== Homo sapiens GUCY1A1 (Guanylate cyclase soluble subunit alpha-1) [Q02108] ==

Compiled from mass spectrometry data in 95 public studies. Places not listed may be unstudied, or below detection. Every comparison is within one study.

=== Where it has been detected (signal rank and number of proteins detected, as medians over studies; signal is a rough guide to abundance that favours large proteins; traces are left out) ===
  platelets | no. 670 of 3300 (6 studies, 590 to 790)
  blood platelets | no. 720 of 2600 (4 studies, 440 to 830)
  gastric tumor stroma | no. 590 of 1500 (1 study)
  perirhinal cortex | no. 1500 of 4900 (1 study)
  peripheral blood mononuclear cells | no. 1800 of 6500 (2 studies, 1700 to 1900)
  prostate cancer organoids | no. 2200 of 7100 (1 study)
  CA1 region of hippocampus | no. 2000 of 5300 (1 study)
  mobilized peripheral blood CD34+ cells | no. 2500 of 8300 (1 study)
  entorhinal cortex | no. 2000 of 4800 (1 study)
  lentoid bodies | no. 2700 of 8700 (1 study)
  CD34+ hematopoietic stem/progenitor cells | no. 2400 of 7000 (1 study)
  colon submucosa/wall | no. 1600 of 3000 (1 study)
  prefrontal cortex | no. 2900 of 8500 (1 study)
  cortical organoids | no. 2400 of 6100 (1 study)
  mitral valve | no. 1700 of 3000 (1 study)
  pheochromocytoma cells | no. 1900 of 3600 (1 study)
  occipital cortex | no. 2000 of 3800 (1 study)
  OPM-2 cells | no. 2900 of 8100 (1 study)
  left ventricle | no. 2600 of 6200 (3 studies, 2400 to 3200)
  nasal mucosa | no. 2200 of 4000 (1 study)
  occipital artery | no. 2300 of 4200 (1 study)
  sperm | no. 2500 of 5000 (1 study)
  left atrium | no. 2600 of 5300 (1 study)
  jejunal mucosa | no. 2800 of 6400 (1 study)
  white matter | no. 3000 of 6900 (1 study)
  VCaP cells | no. 3000 of 7100 (1 study)
  hCMEC/D3 cells | no. 2000 of 3200 (1 study)
  premotor cortex | no. 2200 of 3700 (1 study)
  heart left ventricle | no. 3000 of 6800 (2 studies, 2800 to 3300)
  stem cell-derived cardiomyocyte aggregates | no. 2400 of 4000 (1 study)
  iPSC-derived cardiomyocytes | no. 3100 of 6500 (1 study)
  hippocampus | no. 2800 of 5000 (2 studies, 2400 to 3100)
  parietal cortex | no. 2400 of 3700 (1 study)
  aortic valve | no. 2400 of 3800 (1 study)
  right atrium | no. 2900 of 5200 (2 studies, 2400 to 3300)
  temporal cortex | no. 2800 of 4800 (2 studies, 2000 to 3600)
  peripheral blood leukocytes | no. 2600 of 4100 (1 study)
  brainstem | no. 2600 of 4000 (1 study)
  lung | no. 3900 of 8800 (3 studies, 3700 to 5800)
  brain | no. 3000 of 4900 (2 studies, 2700 to 3300)
  cerebral cortex | no. 3300 of 5600 (3 studies, 2200 to 3700)
  dentate gyrus | no. 3200 of 4900 (1 study)
  HEL cells | no. 3500 of 5500 (1 study)
  pancreatic islets | no. 3900 of 6900 (1 study)
  pleura | no. 3500 of 5500 (1 study)
  pancreatic stroma | no. 3500 of 5300 (1 study)
  substantia nigra | no. 3400 of 5000 (2 studies, 3300 to 3600)
  leukemic stem/progenitor cells | no. 4300 of 7800 (1 study)
  pancreatic tumor | no. 4500 of 8200 (2 studies, 4100 to 4800)
  breast | no. 4300 of 7300 (1 study)
  kidney tubulointerstitium | no. 4100 of 6800 (1 study)
  SK-N-BE(2) cells | no. 4100 of 6600 (2 studies, 3700 to 4400)
  T-ALL cells | no. 4400 of 7500 (1 study)
  lung tumor | no. 4200 of 6800 (2 studies, 3900 to 4500)
  myocardium | no. 4000 of 6000 (1 study)
  exocrine pancreas parenchyma | no. 4000 of 5900 (1 study)
  hippocampal graft (Homo sapiens with Mus musculus) | no. 4600 of 7600 (1 study)
  SH-SY5Y cells | no. 5200 of 8900 (2 studies, 4400 to 5900)
  A-498 cells | no. 4700 of 7400 (1 study)
  LP-1 cells | no. 5000 of 8100 (1 study)
  LNCaP cells | no. 5400 of 8800 (1 study)
  JJN-3 cells | no. 5300 of 8400 (1 study)
  iPSC-derived dopaminergic neurons | no. 5500 of 8800 (1 study)
  colorectal tumor | no. 5900 of 10000 (1 study)
  NCI-H929 cells | no. 5500 of 8500 (1 study)
  ovarian tumor | no. 6200 of 8900 (1 study)
  head and neck squamous cell carcinoma tumor | no. 6400 of 9200 (1 study)
  MDA-MB-468 cells | no. 7400 of 11000 (1 study)

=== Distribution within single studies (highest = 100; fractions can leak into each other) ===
  HCC1187 cells 100, HCC70 cells 35, HCC1954 cells 21, HCC1937 cells 15, down to SK-BR-3 cells 11
  HCC1419 cells 100, MDA-MB-157 cells 52, HCC1143 cells 25, SUM149PT cells 16, down to CAL-51 cells 12
  HCC1599 cells 100, MDA-MB-453 cells 56, MDA-MB-468 cells 28, HCC2157 cells 22, down to BT-549 cells 13
  Kasumi-10 cells 100, RPMI-8402 cells 88, KOPN-8 cells 34, MOLT-4 cells 30, down to CCRF-CEM cells 5

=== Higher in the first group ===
  10-week cortical organoids differentiated from human induced pluripotent stem cells vs human induced pluripotent stem cells (UCLiOO017-A-1 line) | cortical organoids (IDMA medium) vs undifferentiated iPSCs | quantified only in IDMA organoid (n=3)
  10-week cortical organoids differentiated from human induced pluripotent stem cells vs human induced pluripotent stem cells (UCLiOO017-A-1 line) | cortical organoids (BrainPhys medium) vs undifferentiated iPSCs | quantified only in BrainPhys organoid (n=3)
  human neural stem cells differentiated in culture for 14 days vs human neural stem cells in culture | 14 days of differentiation (PBS) vs undifferentiated | quantified only in PBS (n=3)
  human iPSC-derived cells carrying doxycycline-inducible NGN2, cultured feeder-free | day 14 of neuronal induction vs undifferentiated iPSCs | quantified only in Day 14 neurons (n=3)
  human iPSC-derived cardiomyocytes | day 60 vs day 5 of maturation, wild type | 46× (n=3)
  human iPSC-derived cardiomyocytes | day 60 vs day 5 of maturation, cTnC D65A mutant | 59× (n=3)
  human LNCaP prostate cancer cells vs human RWPE-1 benign prostate epithelial cells | LNCaP prostate cancer cells vs benign RWPE-1 cells, both in MEM | quantified only in LNCaP (n=3)
  human PC3 prostate cancer cells vs human RWPE-1 benign prostate epithelial cells | PC3 prostate cancer cells vs benign RWPE-1 cells, both in MEM | quantified only in PC3 (n=3)

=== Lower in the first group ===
  adrenal gland tissue from children | adrenocortical tumour vs normal adrenal tissue | 1.9× (n=32)
  surgically resected breast tissue from patients with triple-negative breast cancer | triple-negative breast tumor vs matched adjacent non-tumor tissue | 1.6× (n=9)
  human HEK293 wild-type cells | hypoxia (1% O2, 1 week) vs normoxia (21% O2) | quantified only in Normoxia (n=3)
  CD34-positive hematopoietic stem cells from mobilized peripheral blood of healthy donors, expanded in vitro | 14 days on 2D polystyrene vs day 0 | 4.8× (n=4)
  human LNCaP cells | compound T (48 h) vs DMSO | quantified only in LNCaP DMSO (n=3)
  human MM.1S multiple myeloma cells | E14 (1 µM, 18 h) vs DMSO | 2.2× (n=4)
  human SH-SY5Y neuroblastoma cells | differentiated vs undifferentiated, wild type | quantified only in Undiff WT (n=3)
  human SH-SY5Y neuroblastoma cells | differentiation for 10 days vs undifferentiated, wild type | 1.7× (n=3)

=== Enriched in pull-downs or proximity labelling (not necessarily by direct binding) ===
  APEX2 proximity-labelling streptavidin pull-downs from human U2OS Flp-In T-REx cells expressing mitochondria-anchored FRB-FIS1 | APEX2-ULK1 wild type vs APEX2 alone, both tethered to mitochondria | quantified only in ULK1 wild-type (n=3)

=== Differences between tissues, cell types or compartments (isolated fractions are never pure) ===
  Homo sapiens | islets vs exocrine tissue, non-pregnant | 1.7× higher (n=6)